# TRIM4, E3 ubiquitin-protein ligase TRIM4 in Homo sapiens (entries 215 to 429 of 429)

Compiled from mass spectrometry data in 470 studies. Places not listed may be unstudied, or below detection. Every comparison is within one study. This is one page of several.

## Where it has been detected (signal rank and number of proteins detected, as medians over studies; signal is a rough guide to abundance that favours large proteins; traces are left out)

  HSMM-C3 cells	rank 2800 of 4100 (1 study)
  NCI-H660 cells	rank 4300 of 9500 (1 study)
  peripheral blood mononuclear cells	rank 3500 of 6300 (3 studies, 3300 to 4100)
  MD55A3 cells	rank 3900 of 7700 (1 study)
  A549-hACE2 cells (Homo sapiens with Severe acute respiratory syndrome coronavirus 2)	rank 3600 of 6700 (1 study)
  induced hepatocytes	rank 3400 of 5900 (1 study)
  T-ALL cells	rank 3800 of 7500 (1 study)
  memory T cells	rank 3300 of 5500 (1 study)
  HFFF-TERT fibroblasts	rank 3700 of 6900 (2 studies, 3200 to 4200)
  NALM-6 cells	rank 4000 of 8100 (1 study)
  ovarian tumor	rank 3800 of 7300 (1 study)
  astrocytes (Homo sapiens with Severe acute respiratory syndrome coronavirus 2)	rank 3400 of 5600 (1 study)
  LNCaP cells	rank 3600 of 6500 (4 studies, 560 to 4000)
  differentiated neural progenitor cells	rank 3500 of 5900 (1 study)
  dermal microvascular endothelial cells	rank 3700 of 6700 (2 studies, 3300 to 4100)
  renal proximal tubular epithelial cells (Homo sapiens with BK polyomavirus)	rank 3900 of 7500 (1 study)
  HUVEC	rank 4200 of 8500 (3 studies, 3900 to 4500)
  D283 Med cells	rank 4500 of 9600 (1 study)
  Merkel cell carcinoma xenograft tumor (Homo sapiens with Mus musculus)	rank 4800 of 11000 (1 study)
  pancreatic stroma	rank 3400 of 5300 (1 study)
  CD4+ CAR-T cells	rank 3300 of 5100 (1 study)
  T47D cells	rank 3900 of 6900 (1 study)
  skin organoid epidermis	rank 3900 of 7100 (1 study)
  metastatic pancreatic ductal adenocarcinoma tumor	rank 3900 of 7000 (1 study)
  pelvis	rank 3500 of 5400 (1 study)
  glioblastoma cells	rank 4000 of 7200 (3 studies, 190 to 5000)
  K029A cells	rank 3800 of 6600 (1 study)
  lung	rank 4600 of 9800 (2 studies, 4500 to 4700)
  MCF7 and T47D cells	rank 4100 of 7400 (1 study)
  U1 cells (Homo sapiens with Human immunodeficiency virus 1)	rank 3800 of 6400 (1 study)
  naive T cells	rank 3500 of 5400 (1 study)
  melanoma	rank 4100 of 7400 (2 studies, 3400 to 4800)
  A549-ACE2 cells	rank 3600 of 5700 (3 studies, 710 to 4000)
  Panc 10.05 cells	rank 3500 of 5500 (1 study)
  KMS-34 cells	rank 3300 of 4700 (1 study)
  foreskin fibroblasts	rank 4100 of 7200 (1 study)
  NCI-H2030 cells	rank 3800 of 6200 (1 study)
  articular chondrocytes	rank 4100 of 7200 (1 study)
  Flp-In 293 cells	rank 4200 of 7700 (1 study)
  MCF-7 cells	rank 4200 of 7800 (11 studies, middle half 3400 to 4700)
  lung adenocarcinoma cells	rank 4100 of 7100 (2 studies, 3800 to 4300)
  LS1034 cells	rank 4300 of 7900 (1 study)
  U2OS cells	rank 4100 of 7300 (6 studies, 1400 to 5600)
  pericytes	rank 3900 of 6500 (1 study)
  HaCaT cells (Homo sapiens with Human alphaherpesvirus 1)	rank 4000 of 6600 (1 study)
  SW1990 cells	rank 4100 of 7000 (1 study)
  embryonic stem cells	rank 4700 of 9200 (2 studies, 3600 to 5900)
  A431 cells	rank 4400 of 7900 (3 studies, 460 to 5400)
  midbrain organoids	rank 3900 of 6300 (1 study)
  TIG-3 cells	rank 4100 of 6700 (1 study)
  BJ-5ta cells	rank 4000 of 6400 (1 study)
  RC-K8 cells	rank 4400 of 7800 (1 study)
  head and neck squamous cell carcinoma tumor	rank 4800 of 9200 (1 study)
  HaCaT cells	rank 4300 of 7500 (4 studies, 500 to 5000)
  NB1 cells	rank 4600 of 8300 (2 studies, 4500 to 4700)
  DLD-1 cells	rank 4700 of 8900 (3 studies, 1500 to 5900)
  A375 cells	rank 4500 of 8000 (5 studies, 550 to 5200)
  HepG2 cells	rank 4300 of 7200 (8 studies, middle half 2900 to 5200)
  HAP1 cells	rank 4300 of 7100 (5 studies, 3300 to 5400)
  OE33 cells	rank 3700 of 5500 (1 study)
  pancreatic neuroendocrine neoplasm	rank 4200 of 7000 (1 study)
  exocrine pancreas	rank 4200 of 6700 (1 study)
  vertebra	rank 3800 of 5700 (1 study)
  Huh7 cells	rank 4400 of 7400 (3 studies, 640 to 5000)
  HEL cells	rank 3800 of 5500 (1 study)
  placenta barrier model	rank 4300 of 7000 (1 study)
  KM12SM cells	rank 4200 of 6700 (1 study)
  medulloblastoma tumor	rank 4700 of 8300 (1 study)
  VL-17A cells	rank 4000 of 6100 (1 study)
  kidney tubulointerstitium	rank 4300 of 6800 (1 study)
  induced pluripotent stem cells	rank 4600 of 7900 (5 studies, 850 to 6400)
  iPSC-derived cardiomyocytes	rank 5500 of 11000 (1 study)
  pericytes (Homo sapiens with Human immunodeficiency virus 1 with Severe acute respiratory syndrome coronavirus 2)	rank 4200 of 6500 (1 study)
  glioma stem cells	rank 4800 of 8500 (2 studies, 4500 to 5200)
  pancreatic tumor	rank 4800 of 8200 (2 studies, 4700 to 4900)
  pericytes (Homo sapiens with Severe acute respiratory syndrome coronavirus 2)	rank 4300 of 6500 (1 study)
  organotypic epidermis	rank 4300 of 6700 (1 study)
  NCI-H1975 cells	rank 4700 of 7900 (1 study)
  MFM223 and MDA-MB-231 cells	rank 4400 of 6900 (1 study)
  DU145 cells	rank 4100 of 6000 (1 study)
  colorectal cancer organoids	rank 4300 of 6300 (2 studies, 4200 to 4400)
  LM2 cells	rank 4600 of 7400 (1 study)
  SEM cells	rank 4900 of 8100 (1 study)
  leukemic stem/progenitor cells	rank 4800 of 7800 (1 study)
  KM12 cells	rank 4500 of 6700 (1 study)
  H441 cells	rank 4800 of 7700 (2 studies, 4000 to 5500)
  H1299 cells	rank 4700 of 7500 (2 studies, 4600 to 4900)
  cervical squamous cell carcinoma cells	rank 4400 of 6300 (1 study)
  U-87 MG cells	rank 4900 of 7900 (2 studies, 4800 to 4900)
  cancer cell lines	rank 4700 of 7300 (1 study)
  iPSC-derived neural cells	rank 5000 of 8300 (1 study)
  T24 cells	rank 4900 of 7700 (2 studies, 4000 to 5700)
  colon organoids	rank 4800 of 7500 (1 study)
  KM12C cells	rank 4600 of 6800 (1 study)
  PANC-1 cells	rank 4800 of 7200 (4 studies, 3300 to 5800)
  HT-29 cells	rank 5400 of 9100 (3 studies, 4800 to 6100)
  SNU-C5 cells	rank 5100 of 8000 (1 study)
  mobilized peripheral blood CD34+ cells	rank 5200 of 8300 (1 study)
  KCNR cells	rank 5300 of 8700 (1 study)
  PSN1 cells	rank 5400 of 8900 (1 study)
  bone marrow mesenchymal stem cells	rank 4800 of 7100 (1 study)
  SNU-C5 cells (Homo sapiens with Escherichia coli)	rank 5500 of 9100 (1 study)
  colorectal tumor	rank 5800 of 10000 (1 study)
  osteoblasts	rank 4900 of 7100 (1 study)
  hESC-derived organoids	rank 4900 of 7200 (1 study)
  OV81.2 cells	rank 4900 of 7200 (1 study)
  Calu-3 cells (Homo sapiens with Severe acute respiratory syndrome coronavirus 2)	rank 5000 of 7400 (1 study)
  prefrontal cortex	rank 5400 of 8500 (1 study)
  MAST109 cells	rank 5600 of 8700 (1 study)
  cholangiocytes	rank 5200 of 7500 (1 study)
  Mast97 cells	rank 5700 of 8700 (1 study)
  SW1463 cells	rank 5700 of 8600 (1 study)
  lymphoma cell lines	rank 6000 of 9100 (1 study)
  mammary xenograft tumor (Homo sapiens with Mus musculus)	rank 5700 of 8100 (1 study)
  T-REx-293 cells	rank 6000 of 8900 (1 study)

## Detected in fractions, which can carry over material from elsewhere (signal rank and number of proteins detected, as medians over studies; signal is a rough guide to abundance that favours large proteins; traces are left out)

  HEK293 cells, soluble fraction	rank 270 of 4200 (1 study)
  fibroblasts, mitochondria-enriched membranes	rank 320 of 3100 (1 study)
  HEK293T cells, FUS droplets	rank 410 of 2400 (1 study)
  SH-SY5Y cells, cell surface	rank 420 of 2300 (1 study)
  MCF-7 cells, extracellular vesicles	rank 480 of 2000 (1 study)
  KE-37 cells, centrosomes	rank 640 of 3000 (1 study)
  liver, microsomes	rank 830 of 3800 (1 study)
  HEK293T cells, mitochondria	rank 740 of 2900 (1 study)
  cerebral cortex, microvessels	rank 1300 of 6100 (1 study)
  U2OS cells, mitochondrial membranes	rank 1000 of 3600 (1 study)
  RPMI 8226 cells, cell surface	rank 1000 of 3400 (1 study)
  HEK293 cells, mitochondria	rank 1300 of 5300 (2 studies, 670 to 1900)
  PC-3 cells, membranes	rank 1400 of 4600 (1 study)
  fibroblasts, organelles	rank 1700 of 6700 (1 study)
  fibroblasts, organelles (Homo sapiens with Murine respirovirus)	rank 2000 of 6700 (1 study)

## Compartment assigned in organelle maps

  mitochondrion (UniProt gives cytoplasm)	MRC-5 cells
  endoplasmic reticulum-Golgi intermediate compartment (UniProt gives cytoplasm)	HEK293 cells
  golgi apparatus (UniProt gives cytoplasm)	SGBS adipocytes
  endoplasmic reticulum (UniProt gives cytoplasm)	iNeurons

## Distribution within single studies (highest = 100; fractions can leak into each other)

  HCC70 cells 100, SK-BR-3 cells 96, BT-549 cells 86, HCC1187 cells 82, down to HCC1937 cells 50
  foreskin fibroblasts 100, embryoid bodies 66, embryonic stem cells 51
  ML-2 cells 100, HEL92.1.7 cells 87, Mono-Mac-6 cells 76, OCI-AML3 cells 75, down to SKM-1 cells 22
  G-361 cells 100, SK-MEL-3 cells 58, RPMI-7951 cells 50, SH-4 cells 48, down to SK-MEL-1 cells 8
  TALL-104 cells 100, Kasumi-10 cells 84, BE-13 cells 78, ALL-SIL cells 74, down to 697 cells 35
  COR-L24 cells 100, SU.86.86 cells 49, TT cells 27, KYSE-270 cells 21

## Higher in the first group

  riboflavin-deficient vs 1 µM riboflavin medium, 144 h [human A375 melanoma cells]: 1.5× (n=5)
  covalent PIN1 inhibitor CL71 vs DMSO [cultured human cells]: 1.3× (n=2)
  STM METTL3 inhibitor vs DMSO [cultured human cells]: 1.7× (n=4)
  14 days of differentiation (PBS) vs undifferentiated [human neural stem cells differentiated in culture for 14 days vs human neural stem cells in culture]: 1.8× (n=3)
  ATP5MG-tFT vs ILE-Deg-tFT expression [human HEK293 Flp-In T-REx cells]: 3.5× (n=4)
  ATPAF1, ATPAF2 and FMC1 triple knockout vs wild type [mitoplasts from human HEK293 cells]: 1.5× (n=2)
  MG132 vs DMSO in cysteine-free medium [human HEK293T cells]: 1.7× (n=4)
  Inflachromene (5 days) vs untreated [proliferative early-passage human IMR90 lung fibroblasts]: 1.5× (n=3)
  lesional psoriasis skin vs healthy control skin [laser-microdissected inner epidermis (excluding stratum corneum) of human skin biopsies]: 2.3× (n=8)
  day 17 of differentiation vs day 0 [human induced pluripotent stem cells differentiated into keratinocytes in culture]: 2.3× (n=5)
  ATP6V1E1 knockdown vs non-targeting control [lysosomes isolated by Lyso-IP from human K562 CRISPRi cells (total lysosomal extract)]: 1.8× (n=3)
  STARD7 shRNA knockdown vs control shRNA [human MCF7 breast cancer cells]: 2.2× (n=3)
  long-term estrogen deprivation vs parental regular medium [human MCF7 breast cancer cells]: 1.6× (n=3)
  palbociclib (7 days) vs DMSO, in serum-containing medium [human MDA-MB-231 breast cancer cells]: 1.4× (n=2)
  palbociclib (7 days) vs DMSO, serum-free medium for the last 24 h [human MDA-MB-231 breast cancer cells]: 1.4× (n=3)
  DOT1L inhibitor plus EZH2 inhibitor vs DMSO [human OCI-Ly8 diffuse large B cell lymphoma cells]: 1.8× (n=4)
  RMC-7977 (168 h) vs DMSO [human PANC-1 pancreatic cancer cells]: 1.7× (n=3)
  5 uM brequinar (24 h) vs DMSO [human PaTu-8902 pancreatic cancer cells]: 1.3× (n=3)
  5 uM brequinar (7 days) vs DMSO [human PaTu-8902 pancreatic cancer cells]: 1.8× (n=3)
  5 uM brequinar (24 h) vs DMSO [human PaTu-8988T pancreatic cancer cells]: 1.6× (n=3)
  day 3 vs day 0 of neuronal induction, 2D culture [human ReNcell neural stem cells differentiated into neurons]: 1.5× (n=2)
  day 8 vs day 0 of neuronal induction, 2D culture [human ReNcell neural stem cells differentiated into neurons]: 1.6× (n=2)
  day 18 vs day 0 of neuronal induction, 2D culture [human ReNcell neural stem cells differentiated into neurons]: 1.8× (n=2)
  day 8 vs day 0 of neuronal induction, 3D culture [human ReNcell neural stem cells differentiated into neurons]: 1.4× (n=2)
  day 18 vs day 0 of neuronal induction, 3D culture [human ReNcell neural stem cells differentiated into neurons]: 1.6× (n=2)
  palbociclib alone (enlarged) vs palbociclib plus Torin1 for 6 days [human RPE1 cells arrested in G1 with palbociclib]: 1.3× (n=3)
  retinoic acid in 10% FBS for 6 days vs undifferentiated [human SH-SY5Y neuroblastoma cells]: 1.6× (n=3)
  differentiation for 10 days vs undifferentiated, wild type [human SH-SY5Y neuroblastoma cells]: 1.8× (n=3)
  DOT1L inhibitor plus EZH2 inhibitor vs DMSO [human SU-DHL-6 diffuse large B cell lymphoma cells]: 1.5× (n=4)
  acidic pH 6.4 vs pH 7.4, both in hypoxia [human SW1222 colorectal cancer cells]: 1.8× (n=3)
  PMA-differentiated M0 macrophages vs undifferentiated THP-1 monocytes [PMA-differentiated human THP-1 macrophages vs human THP-1 cells]: 2.1× (n=3)
  chloroquine vs untreated [small extracellular vesicles from human triple-negative breast cancer cells]: 1.4× (n=3)

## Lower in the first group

  EBV infection (2 days) vs uninfected [primary B cells isolated from human peripheral blood and cultured]: 1.5× (n=3)
  EBV infection (4 days) vs uninfected [primary B cells isolated from human peripheral blood and cultured]: 1.4× (n=3)
  doxycycline-induced EWSR1-FLI1 knockdown vs untreated [human CHLA-10 Ewing sarcoma cells with doxycycline-inducible EWSR1-FLI1 shRNA]: 1.9× (n=3)
  Torin vs DMSO [cultured human cells (FamC set)]: 1.3× (n=4)
  rosiglitazone vs solvent control [adipocytes differentiated in culture from stromal vascular fraction cells of human subcutaneous adipose tissue]: quantified only in solvent (n=7)
  doxycycline-induced EWSR1-FLI1 knockdown vs untreated [human EW-1 Ewing sarcoma cells with doxycycline-inducible EWSR1-FLI1 shRNA]: 1.6× (n=3)
  doxycycline-induced EWSR1-FLI1 knockdown vs untreated [human EW-22 Ewing sarcoma cells with doxycycline-inducible EWSR1-FLI1 shRNA]: 1.8× (n=3)
  neoplastic parenchyma vs histologically healthy acinar parenchyma [microdissected parenchymal regions of pancreas from pancreatic ductal adenocarcinoma patients]: 4.9× (n=9)
  CB039 (24 h) vs DMSO [human HCT-116 colon cancer cells]: 1.5× (n=4)
  ILE-Deg-tFT expression vs no fusion protein [human HEK293 Flp-In T-REx cells]: 2.7× (n=4)
  HBO1 overexpression vs empty vector [human HEK293T cells]: quantified only in vector control (n=3)
  iPSC 201B7 vs parental dermal fibroblasts [human induced pluripotent stem cells 201B7 vs human dermal fibroblasts HDF1388 in culture]: 3.5× (n=3)
  day 14 of neuronal differentiation vs undifferentiated iPSCs [human KOLF2.1J iPSCs differentiated into neurons in culture]: 1.5× (n=5)
  day 21 of neuronal differentiation vs undifferentiated iPSCs [human KOLF2.1J iPSCs differentiated into neurons in culture]: 1.7× (n=5)
  day 28 of neuronal differentiation vs undifferentiated iPSCs [human KOLF2.1J iPSCs differentiated into neurons in culture]: 1.9× (n=5)
  CDS2 knockout vs control sgRNA [human K562 leukemia cells]: 1.9× (n=4)
  imatinib-resistant ImR vs parental K562, both drug-free [human K562 chronic myeloid leukemia cells and their imatinib-resistant derivative ImR]: 1.4× (n=4)
  M1 macrophages vs monocytes [monocyte-derived myeloid cells from healthy human blood donors vs monocytes from healthy human blood donors]: 2.1× (n=3)
  signet ring carcinoma cells vs non-cancerous epithelial cells [laser-microdissected cells from formalin-fixed prostate tissue of a patient with signet ring cell carcinoma]: 1.6× (n=3)
  doxycycline-induced EWSR1-FLI1 knockdown vs untreated [human SK-ES-1 Ewing sarcoma cells with doxycycline-inducible EWSR1-FLI1 shRNA]: 1.6× (n=3)
  Semliki Forest virus infection vs mock [human THP-1 cells]: 1.8× (n=4)

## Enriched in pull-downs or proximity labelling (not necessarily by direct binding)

  p62 pull-down vs IgG control, untreated cells [anti-p62 immunoprecipitates from human A549 cells vs IgG control immunoprecipitates from human A549 cells]: 5× (n=4)
  anti-TMEM160 co-IP vs no-antibody control [anti-TMEM160 co-immunoprecipitation from human A549 lung adenocarcinoma cells]: 9.1× (n=3)
  PIH1D1 BioID vs EGFP BioID, starvation [streptavidin pull-downs of BioID-labelled proteins from human Flp-In T-REx 293 cells]: quantified only in PIH1D1 starved (n=3)
  anti-PDZD8 immunoprecipitation vs no-antibody control [immunoprecipitates from DSP-crosslinked human HCT116 cells]: quantified only in PDZD8 IP (n=3)
  anti-Protrudin immunoprecipitation vs no-antibody control [immunoprecipitates from DSP-crosslinked human HCT116 cells]: quantified only in Protrudin IP (n=3)
  APEX2-ULK1 vs APEX2 alone, both with non-targeting siRNA [APEX2 proximity-labelling streptavidin pull-downs from human HEK293 Flp-In T-REx cells]: 4.2× (n=3)
  APEX2-ULK1 vs APEX2 alone, both with FIP200 siRNA [APEX2 proximity-labelling streptavidin pull-downs from human HEK293 Flp-In T-REx cells]: 2.5× (n=3)
  GFP-NRBP1 pull-down vs wild-type cells (no GFP), untreated [anti-GFP pull-downs from human HEK293 cells]: 2.1× (n=5, technical repeats)
  anti-SSBP1 antibody vs control IgG [antibody-guided proximity-labeling pull-downs from human HEK293T cells]: quantified only in SSBP1 antibody (n=3)
  FLAG-USP19 pull-down vs FLAG-MXRA8 pull-down [anti-FLAG pull-downs from human HEK293T cells]: 3× (n=4)
  IFNAR1-TurboID vs Lyn11-GFP-TurboID, both with IFN-α2 for 20 min [streptavidin pull-downs of biotinylated proteins from human MRC-5/hTERT lung fibroblasts expressing TurboID fusions]: quantified only in IFNAR1 20 min (n=3)
  IFNAR2-TurboID vs Lyn11-GFP-TurboID, both with IFN-α2 for 20 min [streptavidin pull-downs of biotinylated proteins from human MRC-5/hTERT lung fibroblasts expressing TurboID fusions]: quantified only in IFNAR2 20 min (n=3)
  APEX2-ULK1 wild type vs APEX2 alone, both tethered to mitochondria [APEX2 proximity-labelling streptavidin pull-downs from human U2OS Flp-In T-REx cells expressing mitochondria-anchored FRB-FIS1]: 3.4× (n=3)
  APEX2-ULK1-K46I vs APEX2 alone, both tethered to mitochondria [APEX2 proximity-labelling streptavidin pull-downs from human U2OS Flp-In T-REx cells expressing mitochondria-anchored FRB-FIS1]: 3.6× (n=3)
  Rab3b-APEX2 pull-down vs NES-APEX2 pull-down [streptavidin pull-downs of biotinylated proteins from human umbilical vein endothelial cells (HUVEC)]: quantified only in Rab3b-APEX2 (n=3)

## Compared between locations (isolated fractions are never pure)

  primary adipocytes vs stromal vascular fraction [Homo sapiens]: 1.6× higher (n=7)
  milk fat globule membrane fraction vs intact milk fat globules [washed milk fat globules from human breast milk]: 3.2× higher (n=12)
  membrane/organelle fraction vs cytosol, resting cells [Homo sapiens CD4+ T cells]: 2.9× higher (n=3)
  isolated cerebral vessels vs bulk cortical tissue [cortical brain tissue of healthy adult humans]: 4.7× higher (n=4)
  cultured fibroblasts vs cultured keratinocytes [Homo sapiens]: 2.9× higher (n=5)
  foreskin fibroblasts vs HS980 embryonic stem cells [Homo sapiens]: 1.9× higher (n=3)
  microsomes vs cell lysate [human HEK293T cells expressing cleavable epitope-tagged REEP5]: 2.2× higher (n=3)